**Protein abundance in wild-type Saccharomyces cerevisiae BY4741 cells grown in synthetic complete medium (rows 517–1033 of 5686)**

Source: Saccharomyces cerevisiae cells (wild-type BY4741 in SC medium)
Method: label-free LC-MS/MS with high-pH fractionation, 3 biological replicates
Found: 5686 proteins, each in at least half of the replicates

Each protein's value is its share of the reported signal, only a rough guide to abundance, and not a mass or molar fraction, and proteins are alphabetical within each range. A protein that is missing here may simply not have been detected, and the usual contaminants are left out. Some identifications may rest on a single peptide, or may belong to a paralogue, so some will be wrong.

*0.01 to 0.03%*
ARS-binding factor 2, mitochondrial (ABF2); Aminodeoxychorismate lyase (ABZ2); Aconitate hydratase, mitochondrial (ACO1); Acyl carrier protein, mitochondrial (ACP1); Phosphoribosylaminoimidazole-succinocarboxamide synthase (ADE1); Adenylosuccinate synthetase (ADE12); Adenylosuccinate lyase (ADE13); Adenylosuccinate lyase (ADE13_2); 5-aminoimidazole-4-carboxamide ribonucleotide (AICAR) transformylase/IMP cyclohydrolase (ADE16_2); Bifunctional purine biosynthesis protein ADE17 (ADE17); C-1-tetrahydrofolate synthase, cytoplasmic (ADE3); Bifunctional purine biosynthetic protein ADE5,7 (ADE57); Phosphoribosylformylglycinamidine synthase (ADE6); alcohol dehydrogenase (adh1); Alcohol dehydrogenase 3, mitochondrial (ADH3); Alcohol dehydrogenase 4 (ADH4); NADP-dependent alcohol dehydrogenase 6 (ADH6); Accumulation of dyads protein 2 (ADY2).
Hsp90 co-chaperone AHA1 (AHA1); Aldehyde dehydrogenase 5, mitochondrial (ALD5); Aldehyde dehydrogenase 5, mitochondrial (ALD5_2); Dolichyl pyrophosphate Man9GlcNAc2 alpha-1,3-glucosyltransferase (ALG6); D-arabinono-1,4-lactone oxidase (ALO1); Protein APA1 (APA1); Anaphase-promoting complex subunit 1 (APC1); Aminopeptidase 2, mitochondrial (APE2); D-arabinose dehydrogenase [NAD(P)+] heavy chain (ARA1); ABC transporter ATP-binding protein ARB1 (ARB1); Actin-related protein 2/3 complex subunit 1 (ARC40); ADP-ribosylation factor 2 (ARF2); Argininosuccinate synthase (ARG1_2); Argininosuccinate lyase (ARG4); Protein ARG5,6, mitochondrial (ARG5,6); Arginine biosynthesis bifunctional protein ArgJ, mitochondrial (ARG7); NADPH-dependent aldehyde reductase ARI1 (ARI1); Pentafunctional AROM polypeptide (ARO1_2).
Phospho-2-dehydro-3-deoxyheptonate aldolase, phenylalanine-inhibited (ARO3); Phospho-2-dehydro-3-deoxyheptonate aldolase (ARO3_2); Centractin (ARP1); Actin-related protein 3 (ARP3); Autophagy-related protein 27 (ATG27); ATP synthase subunit H, mitochondrial (ATP14); ATP synthase subunit delta, mitochondrial (ATP16); ATP synthase subunit beta, mitochondrial (ATP2); ATP synthase subunit gamma, mitochondrial (ATP3); ATP synthase subunit 4, mitochondrial (ATP4); ATP synthase subunit 5, mitochondrial (ATP5); ATP synthase subunit d, mitochondrial (ATP7); Vacuolar amino acid transporter 7 (AVT7); 1,3-beta-glucan synthase (AWRI1631_123730); YOR136Wp-like protein (AWRI1631_152900); fumarate hydratase (AWRI1631_160140); Probable metalloprotease ARX1 (AWRI1631_43230); YGR162Wp-like protein (AWRI1631_73850).
Trafficking protein particle complex subunit BET3 (BET3); Nuclear segregation protein BFR1 (BFR1); Glycoside hydrolase 2 (Mannanase, beta-galactosidase) (BMS1_2); COMPASS component BRE2 (BRE2); Bud site selection protein 4 (BUD4); Bud site selection protein 9 (BUD9); Protein BZZ1 (BZZ1); Pantothenate kinase CAB1 (CAB1); Cap-associated protein CAF20 (CAF20); F-actin-capping protein subunit alpha (CAP1); NADH-cytochrome b5 reductase (CBR1_1); Superoxide dismutase 1 copper chaperone (CCS1); T-complex protein 1 subunit beta (CCT2); T-complex protein 1 subunit epsilon (CCT5); T-complex protein 1 subunit theta (CCT8); Cell division control protein 12 (CDC12); Cell division control protein 25 (CDC25); Cell division control protein 3 (CDC3).
Clathrin heavy chain (CHC1); CDP-diacylglycerol--serine O-phosphatidyltransferase (CHO1); Proteasome-interacting protein CIC1 (CIC1); Casein kinase II subunit alpha (CKA1); Clathrin light chain (CLC1); Clustered mitochondria protein homolog (CLU1); Protein CMS1 (CMS1); Conserved oligomeric Golgi complex subunit 6 (COG6); Coatomer subunit alpha (COP1); Cor1p (COR1); Cytochrome c oxidase subunit 5B, mitochondrial (COX5B); Peptidyl-prolyl cis-trans isomerase C, mitochondrial (CPR3); Peptidyl-prolyl cis-trans isomerase D (CPR5); Peptidyl-prolyl cis-trans isomerase CYP7 (CPR7); Cytochrome c isoform 1 (CYC1); Dihydroxyacetone kinase 1 (DAK1); ATP-dependent RNA helicase DBP10 (DBP10); ATP-dependent RNA helicase DBP2 (DBP2).
ATP-dependent RNA helicase DBP3 (DBP3_2); ATP-dependent RNA helicase DBP5 (DBP5); ATP-dependent RNA helicase DBP5 (DBP5_2); m7GpppX diphosphatase (DCS1); Diacylglycerol O-acyltransferase 1 (DGA1); ATP-dependent RNA helicase DHH1 (DHH1); Probable ATP-dependent RNA helicase DHR2 (DHR2); U3 small nucleolar RNA-associated protein 12 (DIP2); Dynamin-related protein DNM1 (DNM1); Protein DOA1 (DOA1); Phospholipid-transporting ATPase DRS2 (DRS2); Ubiquitin domain-containing protein DSK2 (DSK2); Transcription elongation factor S-II (DST1); Cys-Gly metallodipeptidase DUG1 (DUG1); Glutamine amidotransferase component (DUG2_1); Deoxyhypusine synthase (DYS1); CTP synthase (EC1118_1B15_0826g); Grx2p (EC1118_1D0_8306g).
Tim17p (EC1118_1J11_0969g); V-type proton ATPase subunit H (EC1118_1P2_3532g); Protein ECM21 (ECM21); Medium-chain fatty acid ethyl ester synthase/esterase 2 (EHT1); Fatty acid elongase 3 (ELO3); Elongator complex protein 2 (ELP2); Elongator complex protein 3 (ELP3); ER membrane protein complex subunit 1 (EMC1); Endosomal protein P24B (EMP24); Lanosterol 14-alpha demethylase CYP51 (ERG11); Hydroxymethylglutaryl-CoA synthase (ERG13); C-8 sterol isomerase ERG2 (ERG2); Farnesyl pyrophosphate synthase (ERG20_2); Squalene synthase ERG9 (ERG9); ER-derived vesicles protein ERV14 (ERV14); Endoplasmic reticulum vesicle protein 25 (ERV25); Peptidyl-prolyl cis-trans isomerase ESS1 (ESS1); Glucan 1,3-beta-glucosidase I/II (EXG1).
Long-chain-fatty-acid--CoA ligase 1 (FAA1); Long-chain-fatty-acid--CoA ligase 4 (FAA4); Fork head protein homolog 1 (FKH1); Folic acid synthesis protein FOL1 (FOL1); Fumarate reductase 1 (FRD1); High-affinity iron permease (FTR1_2); Fumarate hydratase, mitochondrial (FUM1); Eukaryotic translation initiation factor 5B (FUN12); malate synthase (G8EXC5); H/ACA ribonucleoprotein complex subunit GAR1 (GAR1); eIF-2-alpha kinase activator GCN1 (GCN1); Protein GCN20 (GCN20); Glycine cleavage system H protein, mitochondrial (GCV3); ARF guanine-nucleotide exchange factor 2 (GEA2); Glutamine--fructose-6-phosphate aminotransferase [isomerizing] (GFA1); Zinc finger protein GIS2 (GIS2); Glutamine--tRNA ligase (GLN4); Glutathione reductase (GLR1).
Glutathione reductase (GLR1_2); Low specificity L-threonine aldolase (GLY1); GPI transamidase component GPI16 (GPI16); Glycerol-1-phosphate phosphohydrolase 2 (GPP2); Glutathione peroxidase-like peroxiredoxin 2 (GPX2); NADPH-dependent aldose reductase GRE3 (GRE3); Trifunctional aldehyde reductase/xylose reductase/glucose 1-dehydrogenase (NADP(+)) (GRE3_2); Tropomyosin-2 (GRS66_008339); Glutaredoxin-1 (GRX1); GTP-binding nuclear protein GSP2/CNR2 (GSP2); Protein GVP36 (GVP36); ATP-dependent RNA helicase HAS1 (HAS1); ATP-dependent RNA helicase (HAS1_2); Putative nitroreductase HBN1 (HBN1); Hsp90 co-chaperone HCH1 (HCH1); Histidine permease (HIP1); ATP phosphoribosyltransferase (HIS1); Histidine biosynthesis trifunctional protein (HIS4).
Protein HMF1 (HMF1); High mobility group protein 1 (HMO1); Protein arginine N-methyltransferase 1 (HMT1); Aspartokinase (HOM3); Heat shock protein 104 (HSP104); Cell wall mannoprotein HSP150 (HSP150); Glutathione-independent glyoxalase HSP31 (HSP31); ATP-dependent molecular chaperone HSP82 (HSP82); High-affinity hexose transporter HXT7 (HXT7); Isocitrate lyase (ICL1); Isocitrate dehydrogenase [NAD] subunit 1, mitochondrial (IDH1); Isocitrate dehydrogenase [NAD] subunit 2, mitochondrial (IDH2); Isopentenyl-diphosphate delta-isomerase (IDI1); Isocitrate dehydrogenase [NADP] (IDP1_2); IME2-dependent-signaling protein (IDS2); Threonine dehydratase, mitochondrial (ILV1); Acetolactate synthase catalytic subunit, mitochondrial (ILV2); Inosine-5'-monophosphate dehydrogenase (IMD3_2).
Inositol phosphosphingolipids phospholipase C (ISC1); Increasing suppression factor 1 (ISF1); Carboxylic acid transporter protein homolog (JEN1); K7_Bbc1p (K7_BBC1); K7_Sui3p (K7_SUI3); nitric oxide dioxygenase (K7_YHB1); Importin subunit beta-5 (KAP114); Importin beta-like protein KAP122 (KAP122); Importin subunit beta-1 (KAP95); Oxysterol-binding protein homolog 4 (KES1); Oxysterol binding protein (KES1_2); 2-oxoglutarate dehydrogenase, mitochondrial (KGD1); Cysteine proteinase 1, mitochondrial (LAP3_1); 2-isopropylmalate synthase (LEU4); La protein homolog (LHP1); Dihydrolipoyl dehydrogenase, mitochondrial (LPD1); Phospholipid:diacylglycerol acyltransferase (LRO1); Succinate--CoA ligase [ADP-forming] subunit alpha, mitochondrial (LSC1).
Low molecular weight phosphotyrosine protein phosphatase (LTP1); Saccharopine dehydrogenase [NAD(+), L-lysine-forming] (LYS1); Homoisocitrate dehydrogenase, mitochondrial (LYS12); Homoaconitase, mitochondrial (LYS4); Saccharopine dehydrogenase [NADP(+), L-glutamate-forming] (LYS9); NAD-dependent malic enzyme, mitochondrial (MAE1); Methionine aminopeptidase 1 (MAP1); Methionine aminopeptidase 2 (MAP2); Metacaspase-1 (MCA1); NADH-cytochrome b5 reductase 2 (MCR1); Malate dehydrogenase, mitochondrial (MDH1); Mediator of RNA polymerase II transcription subunit 6 (MED6); Methionine--tRNA ligase, cytoplasmic (MES1); methionine--tRNA ligase (MES1_2); DNA repair/transcription protein MET18/MMS19 (MET18); S-methyl-5'-thioadenosine phosphorylase (MEU1); GrpE protein homolog, mitochondrial (MGE1); Mitochondrial phosphate carrier protein (MIR1).
Myosin light chain 1 (MLC1); Mitochondrial ribosomal protein (MRP8_2); Large ribosomal subunit protein uL11m (MRPL19); Large ribosomal subunit protein mL44 (MRPL3); Small ribosomal subunit protein uS17m (MRPS17); Rab proteins geranylgeranyltransferase component A (MRS6); Ribosome assembly factor MRT4 (MRT4); MIOREX complex component 12 (MRX12); DNA mismatch repair protein MSH6 (MSH6); ATP-dependent RNA helicase MSS116, mitochondrial (MSS116); Protein MSS18 (MSS18); Diphosphomevalonate decarboxylase (MVD1); Nucleosome assembly protein (NAP1); N-terminal acetyltransferase A complex subunit NAT1 (NAT1); Multisite-specific tRNA:(cytosine-C(5))-methyltransferase (NCL1); NADPH--cytochrome P450 reductase (NCP1); [NU+] prion formation protein 1 (NEW1); SAGA complex subunit NGG1 (NGG1).
H/ACA ribonucleoprotein complex subunit NHP2 (NHP2); Non-histone chromosomal protein 6A (NHP6A); Non-histone chromosomal protein 6B (NHP6B); Eukaryotic translation initiation factor 3 subunit C (NIP1); Nucleolar complex protein 2 (NOC2); Nucleolar protein 13 (NOP13); Nucleolar complex protein 14 (NOP14); Nucleolar protein 9 (NOP9); Nicotinate phosphoribosyltransferase (NPT1); Protein NRD1 (NRD1); Nucleoporin NSP1 (NSP1); Nuclear localization sequence-binding protein (NSR1); Nuclear migration protein NUM1 (NUM1); Nucleoporin NUP170 (NUP170); Nucleoporin NUP2 (NUP2); Mediator of RNA polymerase II transcription subunit 5 (NUT1); NADPH dehydrogenase 3 (OYE3); Protease B inhibitor 2 (PBI2).
Protein PCF11 (PCF11); Phosphoenolpyruvate carboxykinase (ATP) (PCK1_2); Pyruvate dehydrogenase E1 component subunit alpha (PDA1_2); Multidrug transporter (PDR5); Sister chromatid cohesion protein pds5 (PDS5_2); Pyridoxamine 5'-phosphate oxidase (PDX3); Saccharopepsin (PEP4); Profilin (PFY1); Phosphoglucomutase 1 (PGM1); Phosphoglucomutase 2 (PGM2); phosphoglucomutase (alpha-D-glucose-1,6-bisphosphate-dependent) (PGM2_3); Prohibitin-1 (PHB1); Regulatory protein PHO2 (PHO2); Inorganic phosphate transporter PHO86 (PHO86); SRP-independent targeting protein 3 (PHO88); Lon protease homolog, mitochondrial (PIM1); Mannose-6-phosphate isomerase (PMI40); Dolichyl-phosphate-mannose--protein mannosyltransferase 1 (PMT1).
Dolichyl-phosphate-mannose--protein mannosyltransferase 2 (PMT2); Dolichyl-phosphate-mannose--protein mannosyltransferase (PMT2_2); Dolichyl-phosphate-mannose--protein mannosyltransferase 4 (PMT4); Probable dolichyl-phosphate-mannose--protein mannosyltransferase 7 (PMT7); Probable phosphoglycerate mutase PMU1 (PMU1); Nicotinamidase (PNC1); DNA polymerase alpha catalytic subunit A (POL1); Proliferating cell nuclear antigen (POL30); rDNA transcriptional regulator POL5 (POL5); Pore membrane protein of 33 kDa (POM33); Ribonucleases P/MRP protein subunit pop1 (POP1_2); Carboxypeptidase Y (PRC1); Probable proteasome subunit alpha type-7 (PRE10); Proteasome subunit beta type-5 (PRE2); Proteasome subunit beta type-7 (PRE4); Proteasome subunit alpha type-4 (PRE6); Proteasome subunit alpha type-2 (PRE8); Proteasome subunit alpha type-3 (PRE9).
Pyrroline-5-carboxylate reductase (PRO3); Pre-mRNA-splicing factor PRP46 (PRP46); Eukaryotic translation initiation factor 3 subunit B (PRT1); Eukaryotic translation initiation factor 3 subunit B (PRT1_2); Pre-tRNA-processing protein PTA1 (PTA1); Proteasome subunit alpha type-5 (PUP2); Pyruvate carboxylase 2 (PYC2); Polyol phosphate phosphatase PYP1 (PYP1); Cytochrome b-c1 complex subunit 2, mitochondrial (QCR2); Ras-like protein 1 (RAS1); Rho GDP-dissociation inhibitor (RDI1); DNA-binding protein REB1 (REB1); DNA-directed RNA polymerase subunit beta (RET1_2); RHO GTPase-activating protein RGD1 (RGD1); GTP-binding protein RHO1 (RHO1); GTP-binding protein RHO4 (RHO4); 3,4-dihydroxy-2-butanone 4-phosphate synthase (RIB3); Single-stranded DNA-binding protein RIM1, mitochondrial (RIM1).
Translation initiation factor RLI1 (RLI1); Ribonucleoside-diphosphate reductase large chain 1 (RNR1); DNA-directed RNA polymerase I subunit RPA14 (RPA14); DNA-directed RNA polymerase I subunit RPA190 (RPA190); DNA-directed RNA polymerases I, II, and III subunit RPABC5 (RPB10); DNA-directed RNA polymerase II subunit RPB2 (RPB2); DNA-directed RNA polymerases I, II, and III subunit RPABC1 (RPB5); DNA-directed RNA polymerases I, II, and III subunit RPABC3 (RPB8); DNA-directed RNA polymerases I and III subunit RPAC1 (RPC40); Ribulose-phosphate 3-epimerase (RPE1); Large ribosomal subunit protein eL14B (RPL14B); Large ribosomal subunit protein eL31B (RPL31B); Large ribosomal subunit protein eL36A (RPL36A); Large ribosomal subunit protein eL37B (RPL37B); 26S proteasome regulatory subunit RPN1 (RPN1); 26S proteasome regulatory subunit RPN1 (RPN1_2); 26S proteasome regulatory subunit RPN2 (RPN2); 26S proteasome regulatory subunit RPN3 (RPN3).
26S proteasome regulatory subunit RPN7 (RPN7); 26S proteasome regulatory subunit RPN8 (RPN8); Small ribosomal subunit protein uS11B (RPS14B); Small ribosomal subunit protein uS14B (RPS29B); 26S proteasome regulatory subunit 6B homolog (RPT3); 26S proteasome subunit RPT4 (RPT4); 26S proteasome regulatory subunit 8 homolog (RPT6); Pre-rRNA processing protein (RRP12_3); Ribosomal RNA-processing protein 14 (RRP14); Exosome complex component RRP45 (RRP45); rRNA biogenesis protein RRP5 (RRP5_1); Chromatin structure-remodeling complex subunit RSC2 (RSC2); Chromatin structure-remodeling complex protein RSC8 (RSC8); Small ribosomal subunit protein uS10m (RSM10_2); Ras-related protein RSR1 (RSR1); Restriction of telomere capping protein 3 (RTC3); Reticulon-like protein (RTN1_2); Regulator of Ty1 transposition protein 107 (RTT107).
Reduced viability upon starvation protein 161 (RVS161); Reduced viability upon starvation protein 167 (RVS167); Phosphatidylinositol-3-phosphatase SAC1 (SAC1); Fimbrin (SAC6); Sister chromatid cohesion protein 2 (SCC2); Cohesin-loading factor complex subunit scc4 (SCC4_2); Protein SCD6 (SCD6); Proteasome subunit alpha type-1 (SCL1); Mitochondrial proteins import receptor (SCRG_03254); Protein transport protein SEC13 (SEC13); Alpha-soluble NSF attachment protein (SEC17); Protein transport protein SEC23 (SEC23); Protein transport protein SEC24 (SEC24); Coatomer subunit beta' (SEC27); Coatomer subunit epsilon (SEC28); Protein transport protein SEC31 (SEC31); Ras-related protein SEC4 (SEC4); Translocation protein SEC62 (SEC62).
Phosphoserine aminotransferase (SER1); Protein SEY1 (SEY1); Protein arginine N-methyltransferase SFM1 (SFM1); Small glutamine-rich tetratricopeptide repeat-containing protein 2 (SGT2); Protein SIS1 (SIS1); Protein SKG3 (SKG3); Exosome complex component SKI6 (SKI6); Protein SLM4 (SLM4); Small nuclear ribonucleoprotein-associated protein B (SMB1); Carbon catabolite-derepressing protein kinase (SNF1); Transcription regulatory protein SNF2 (SNF2); Pre-mRNA-splicing factor SNU114 (SNU114); Sorting nexin-4 (SNX4); 6-phosphogluconolactonase 3 (SOL3); Endoplasmic reticulum transmembrane helix translocase (SPF1); Lethal(2) giant larvae protein homolog SRO7 (SRO7); RNA-binding protein SRO9 (SRO9); Importin subunit alpha (SRP1).
Adenylyl cyclase-associated protein (SRV2); Sec sixty-one protein homolog (SSH1); Protein SSO1 (SSO1); Protein transport protein SSS1 (SSS1); CAAX prenyl protease 1 (STE24); Heat shock protein STI1 (STI1); Hsp90 cochaperone (STI1_2); Eukaryotic translation initiation factor 2 subunit alpha (SUI2); Eukaryotic translation initiation factor 2 subunit beta (SUI3); Eukaryotic peptide chain release factor GTP-binding subunit (SUP35); Eukaryotic peptide chain release factor subunit 1 (SUP45); Regulatory protein SWI6 (SWI6); SMY2 homolog 2 (SYH1); tRNA threonylcarbamoyladenosine dehydratase 1 (TCD1); General transcription and DNA repair factor IIH subunit TFB5 (TFB5); Triacylglycerol lipase (TGL4); Eukaryotic translation initiation factor 1A (TIF11); Eukaryotic translation initiation factor 3 subunit G (TIF35).
Eukaryotic translation initiation factor 3 subunit G (TIF35_2); Eukaryotic translation initiation factor 5 (TIF5); Eukaryotic translation initiation factor 6 (TIF6); Mitochondrial import inner membrane translocase subunit TIM23 (TIM23); Translation machinery-associated protein 20 (TMA20_2); Translation machinery-associated protein 7 (TMA7); Mitochondrial import receptor subunit TOM20 (TOM20); Mitochondrial import receptor subunit TOM22 (TOM22); Mitochondrial import receptor subunit TOM40 (TOM40); DNA topoisomerase 1 (TOP1); Alpha,alpha-trehalose-phosphate synthase [UDP-forming] 56 kDa subunit (TPS1); Trehalose-phosphatase (TPS2); SAGA complex/NuA4 acetyltransferase complex subunit TRA1 (TRA1); Anthranilate synthase component 1 (TRP2); Tubulin alpha-1 chain (TUB1); Thiosulfate sulfurtransferase TUM1 (TUM1); Transposon Ty1-DR3 Gag-Pol polyprotein (TY1B-DR3); Ubiquitin-activating enzyme E1 1 (UBA1).
Ubiquitin-conjugating enzyme E2 1 (UBC1); Ubiquitin carboxyl-terminal hydrolase 6 (UBP6); Ubiquitin ligase complex F-box protein UFO1 (UFO1); Uridylate kinase (URA6); Nucleolar pre-ribosomal-associated protein 1 (URB1); U3 small nucleolar RNA-associated protein 22 (UTP22); U3 small nucleolar RNA-associated protein 6 (UTP6); U3 small nucleolar RNA-associated protein 7 (UTP7); U3 small nucleolar RNA-associated protein 8 (UTP8); Enolase-phosphatase E1 (UTR4); Arp2p (VIN7_0716); Faa1p (VIN7_10134); New1p (VIN7_10245); Nucleolar GTP-binding protein 1 (VIN7_10364); Dolichol-phosphate mannosyltransferase subunit 1 (VIN7_10603); Mannose-6-phosphate isomerase (VIN7_1289); Ald4p (VIN7_4766); Arp7p (VIN7_5058).
Inorganic pyrophosphatase (VIN7_5534); Apa1p (VIN7_5810); T-complex protein 1 subunit delta (VIN7_6013); Yrb1p (VIN7_6129); YDR049W-like protein (VIN7_6168); Translation initiation factor RLI1 (VIN7_6204); Eukaryotic peptide chain release factor GTP-binding subunit (VIN7_6272); RuvB-like helicase (VIN7_6290); Ssf1p (VIN7_6396); NADPH:adrenodoxin oxidoreductase, mitochondrial (VIN7_6452); 3,4-dihydroxy-2-butanone 4-phosphate synthase (VIN7_6548); Rab GDP dissociation inhibitor (VIN7_6780); Ade5,7p (VIN7_6964); eIF-2-alpha kinase activator GCN1 (VIN7_7000); Mlc1p (VIN7_7078); arginine--tRNA ligase (VIN7_7556); Malate dehydrogenase (VIN7_8333); Isocitrate dehydrogenase [NADP] (VIN7_8701).
YMR315W-like protein (VIN7_9360); YNR021W-like protein (VIN7_9676); Sti1p (VIN7_9886); V-type proton ATPase subunit G (VMA10); V-type proton ATPase subunit c (VMA3); V-type proton ATPase subunit d (VMA6); V-type proton ATPase subunit F (VMA7_2); V-type proton ATPase subunit a, vacuolar isoform (VPH1); Vacuolar protein sorting-associated protein 1 (VPS1); Dolichyl-diphosphooligosaccharide--protein glycosyltransferase subunit WBP1 (WBP1); Dolichyl-diphosphooligosaccharide--protein glycosyltransferase subunit WBP1 (WBP1_2); Tryptophan--tRNA ligase, cytoplasmic (WRS1); Transcriptional modulator WTM1 (WTM1); Transcriptional modulator (WTM1_2); WW domain-containing protein WWM1 (WWM1); 5'-3' exoribonuclease 1 (XRN1); YAP1-binding protein 2 (YBP2); Uncharacterized protein YBR085C-A (YBR085C-A).
Flavoprotein-like protein YCP4 (YCP4); MYG1 protein YER156C (YER156C); Eukaryotic translation initiation factor 2A (YGR054W); Flavohemoprotein (YHB1); LOG family protein YJL055W (YJL055W); Synaptobrevin homolog YKT6 (YKT6); Uncharacterized protein YLR460C (YLR460C); Uncharacterized protein YMR315W (YMR315W); Nucleoside diphosphate kinase (YNK1); Uncharacterized protein YNL011C (YNL011C); Putative alanyl-tRNA editing protein alaX (YNL040W); Cysteine--tRNA ligase (YNL247W); Protein YOP1 (YOP1); Protein PBDC1 homolog (YPL225W); Aldehyde reductase YPR1 (YPR1); GTP-binding protein YPT1 (YPT1); GTP-binding protein YPT31/YPT8 (YPT31); GTP-binding protein YPT52 (YPT52).
GTP-binding protein YPT6 (YPT6); Ypt/Rab-type GTPase YPT7 (YPT7); Protein YRO2 (YRO2); ADP-ribose pyrophosphatase (YSA1); ATPase histone chaperone YTA7 (YTA7); Zinc finger chaperone ZPR1 (ZPR1); Zinc-regulated transporter 1 (ZRT1); Glucose-6-phosphate 1-dehydrogenase (ZWF1).

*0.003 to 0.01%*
Actin-related protein 2/3 complex subunit 5 (ARC15); Chorismate mutase (ARO7); Protein BZZ1 (BZZ1_2); H/ACA ribonucleoprotein complex subunit CBF5 (CBF5); Casein kinase II subunit alpha' (CKA2); Protein CWH43 (CWH43); ribose-phosphate diphosphokinase (EC1118_1B15_0485g); 3-keto-steroid reductase ERG27 (ERG27); Low-affinity glucose transporter HXT1 (HXT1); Uncharacterized protein MRP8 (MRP8); External NADH-ubiquinone oxidoreductase 1, mitochondrial (NDE1); Proteasome subunit beta type-1 (PRE3); Phosphoribomutase (PRM15); DNA-directed RNA polymerases I and III subunit RPAC1 (RPC40_2); Sedoheptulose 1,7-bisphosphatase (SHB17); Dolichyl-diphosphooligosaccharide--protein glycosyltransferase subunit STT3 (STT3); Protein phosphatase PP2A regulatory subunit A (TPD3); Polyamine transporter 1 (TPO1); Transposon Ty1-PR3 Gag-Pol polyprotein (TY1B-PR3); Pre7p (VIN7_5489); V-type proton ATPase subunit D (VMA8).
Vacuolar transporter chaperone complex subunit 2 (VTC2); KH domain-containing protein YLL032C (YLL032C).